## Mus musculus Pcgf5 Polycomb group RING finger protein 5 [Q3UK78]

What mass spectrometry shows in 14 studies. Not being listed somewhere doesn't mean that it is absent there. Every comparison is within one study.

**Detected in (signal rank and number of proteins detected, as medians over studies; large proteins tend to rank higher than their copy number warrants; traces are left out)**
• Th2 cells | #3400 of 7200 (1 study)
• CD8+ T cells | #4000 of 7900 (1 study)
• spermatogonia | #3900 of 5900 (2 studies, 3000 to 4700)
• spermatocytes | #4300 of 7000 (1 study)
• round spermatids | #4900 of 7000 (1 study)
• blood progenitor cells | #5800 of 8300 (1 study)

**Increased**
• anti-CD40 + IL-4 (40 h) vs naive [B cells purified from lymph nodes of adult C57BL/6 mice]: 4.1x (n=3)
• anti-IgM (40 h) vs naive [B cells purified from lymph nodes of adult C57BL/6 mice]: 3x (n=3)
• anti-IgM + anti-CD40 (40 h) vs naive [B cells purified from lymph nodes of adult C57BL/6 mice]: 10x (n=3)
• anti-IgM + anti-CD40 + IL-4 (40 h) vs naive [B cells purified from lymph nodes of adult C57BL/6 mice]: 6.5x (n=3)
• anti-IgM + IL-4 (40 h) vs naive [B cells purified from lymph nodes of adult C57BL/6 mice]: 4.6x (n=3)
• FOXK1 overexpression vs empty vector, both activated with CD3/CD28 for 48 h [primary CD4+ T cells from mice transduced with a Foxk1 vector vs primary CD4+ T cells from mice transduced with an empty vector]: 1.6x (n=4)
• CD3/CD28 stimulation for 48 h vs not stimulated, Foxk1 knockout [CD8+ T cells from wild-type mice]: 2.9x (n=4)
• CYLD-deficient vs wild-type, day 4 of reprogramming [mouse embryonic fibroblasts and early iPSC colonies during reprogramming with Yamanaka factors]: 2x (n=3)
• poly(I:C) (10 µg/ml, 24 h) vs untrained [macrophages differentiated in culture from mouse Hoxb8 progenitors with M-CSF]: 1.9x (n=4)
• Ddx41 KI/KI knock-in vs wild type [retina of mice]: 1.6x (n=3)

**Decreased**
• midostaurin (100 nM, 24 h) vs untreated [subcellular fractions of mouse Ba/F3 cells expressing FLT3-ITD in the juxtamembrane domain]: 1.7x (n=3)
• T-cadherin siRNA vs control siRNA [C2C12 mouse myotubes]: 2.1x (n=4)
• early diplotene vs late pachytene spermatocytes [sorted male germ cells from mouse testis]: 1.6x (n=3)

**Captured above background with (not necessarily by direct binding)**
• HA-IKZF1 wild-type pull-down vs control cells pull-down [anti-HA pull-downs from mouse B3 pre-B cells]: quantified only in IKZF1 wild type (n=3)